**mpr1 (Multistep phosphorelay regulator 1) in Schizosaccharomyces pombe**

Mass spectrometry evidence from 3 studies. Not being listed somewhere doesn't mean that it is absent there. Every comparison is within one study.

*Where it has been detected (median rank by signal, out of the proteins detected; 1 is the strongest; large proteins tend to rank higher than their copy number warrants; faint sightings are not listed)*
* cultured cells	no. 1200 of 2400 (3 studies, 1100 to 1300)

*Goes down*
* thiamine (5 h, slp1 repression) vs 0 h [fission yeast p41-nmt1:slp1 cells grown in EMM]: 1.5-fold (n=4)
* thiamine (6 h, slp1 repression) vs 0 h [fission yeast p41-nmt1:slp1 cells grown in EMM]: 1.7-fold (n=4)